Title: Heart proteome of Tafazzin-knockout versus wild-type mice on regular chow

Tafazzin is the acyltransferase that remodels cardiolipin in the inner mitochondrial membrane. Mutations in it cause Barth syndrome, marked by cardiomyopathy, skeletal myopathy and neutropenia. Here hearts of Taz knockout mice are compared with those of wild-type mice, both fed regular chow.

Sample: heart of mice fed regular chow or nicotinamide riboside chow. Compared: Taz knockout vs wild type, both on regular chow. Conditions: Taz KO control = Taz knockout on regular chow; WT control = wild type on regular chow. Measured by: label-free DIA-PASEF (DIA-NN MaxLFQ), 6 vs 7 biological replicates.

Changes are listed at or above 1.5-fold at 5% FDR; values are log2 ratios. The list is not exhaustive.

Of 1220 proteins tested, 33 were higher and 56 lower in “Taz KO control” than in “WT control”.

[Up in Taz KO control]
symbol,accession,log2_fold_change,consistent_replicates
Fhl1,P97447,+2.2,6/6
Myl7,Q9QVP4,+2.1,5/5
Sorbs2,Q3UTJ2,+1.9,6/6
Npm1,Q61937,+1.6,6/6
Cnbp,P53996,+1.5,4/4
Eif5,P59325,+1.3,6/6
Hspa9,P38647,+1.2,6/6
Igfbp7,Q61581,+1.2,6/6
Ncl,P09405,+1.1,6/6
Dync1li1,Q8R1Q8,+1.1,4/4
Gyg1,Q9R062,+1.1,6/6
Myl1,P05977,+1.0,6/6
Cstb,Q62426,+1.0,6/6
Fubp1,Q91WJ8,+1.0,6/6
Khsrp,Q3U0V1,+1.0,6/6
Pgam1,Q9DBJ1,+1.0,6/6
Chchd10,Q7TNL9,+1.0,6/6
Sptbn1,Q62261,+1.0,5/5
Stip1,Q60864,+0.9,6/6
Ehd4,Q9EQP2,+0.9,6/6
Eef1b,O70251,+0.9,6/6
Ftl1,P29391,+0.9,6/6
Txndc12,Q9CQU0,+0.9,6/6
Ubqln1,Q8R317,+0.9,5/5
Epdr1,Q99M71,+0.8,6/6
Efhd2,Q9D8Y0,+0.8,6/6
Capza1,P47753,+0.8,6/6
Ssb,P32067,+0.8,6/6
Hnrnpa3,Q8BG05,+0.7,6/6
Hnrnpab,Q99020,+0.7,6/6
Dpep1,P31428,+0.7,6/6
Lasp1,Q61792,+0.6,6/6

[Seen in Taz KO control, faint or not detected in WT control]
gene,protein_id,replicates_detected
Mthfd2,P18155,6/6

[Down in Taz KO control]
gene_name,protein_id,log2_fold_change,consistent_replicates
Decr1,Q9CQ62,-2.4,6/6
Ndufv3,Q8BK30,-2.3,6/6
Ndufs4,Q9CXZ1,-2.2,6/6
Ndufs5,Q99LY9,-1.9,6/6
Ndufa12,Q7TMF3,-1.9,6/6
Coq8a,Q60936,-1.8,6/6
Coq10a,A0A1W2P7J1,-1.6,3/3
Atp5pf,P97450,-1.6,6/6
Ndufb4,Q9CQC7,-1.6,6/6
Ndufb5,Q9CQH3,-1.5,6/6
Eno3,P21550,-1.5,6/6
Ndufa6,Q9CQZ5,-1.5,6/6
Ndufb9,Q9CQJ8,-1.5,5/5
Ndufa13,Q9ERS2,-1.5,6/6
Ndufb3,Q9CQZ6,-1.4,6/6
Coq7,P97478,-1.4,6/6
Ndufv2,Q9D6J6,-1.3,6/6
Ndufs3,Q9DCT2,-1.3,6/6
Pklr,P53657,-1.3,5/5
Ndufa8,Q9DCJ5,-1.3,6/6
Ldhb,P16125,-1.2,6/6
Ndufb6,Q3UIU2,-1.2,6/6
Mpc1,P63030,-1.2,6/6
Coq3,Q8BMS4,-1.2,2/2
Ndufa9,Q9DC69,-1.2,6/6
Ndufc2,Q9CQ54,-1.2,6/6
Ech1,O35459,-1.2,6/6
Ndufb7,Q9CR61,-1.1,6/6
Coq9,Q8K1Z0,-1.1,6/6
Acyp2,P56375,-1.1,6/6
Ndufb10,Q9DCS9,-1.1,6/6
Ndufs7,Q9DC70,-1.1,6/6
Lama2,Q60675,-1.1,6/6
Ndufa5,Q9CPP6,-1.1,6/6
Mb,P04247,-1.0,6/6
Gatd3,Q9D172,-1.0,6/6
Ak1,Q9R0Y5,-1.0,6/6
Pcmt1,P23506,-1.0,6/6
Ckmt2,Q6P8J7,-1.0,6/6
Auh,Q9JLZ3,-1.0,5/5
Podxl,Q9R0M4,-1.0,6/6
Ndufb8,Q9D6J5,-1.0,6/6
Endog,O08600,-1.0,5/5
Ndufa10,Q99LC3,-0.9,6/6
Art3,Q8R2G4,-0.9,6/6
Hsdl2,Q2TPA8,-0.9,6/6
Ndufa7,Q9Z1P6,-0.9,6/6
Ndufb11,O09111,-0.9,6/6
Nid1,P10493,-0.9,6/6
Mtatp8,P03930,-0.8,6/6
Ppt1,O88531,-0.8,4/4
Uqcrc1,Q9CZ13,-0.8,6/6
Akr1b1,P45376,-0.7,6/6
Plin3,Q9DBG5,-0.7,6/6
Mdp1,Q9D967,-0.6,6/6

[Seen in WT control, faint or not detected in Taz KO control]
symbol,accession,replicates_detected
Tmem126a,Q9D8Y1,6/7

Many of the lower proteins belong to respiratory complex I or to coenzyme Q biosynthesis and binding (COQ3, COQ7, COQ8A, COQ9, COQ10A), consistent with respiratory-chain instability when cardiolipin is defective. Among the higher proteins, FHL1 and the mitochondrial stress-response enzyme MTHFD2 fit cardiac stress remodelling. The atrial myosin light chain MYL7 is also higher; this could reflect ventricular remodelling or uneven inclusion of atrial tissue.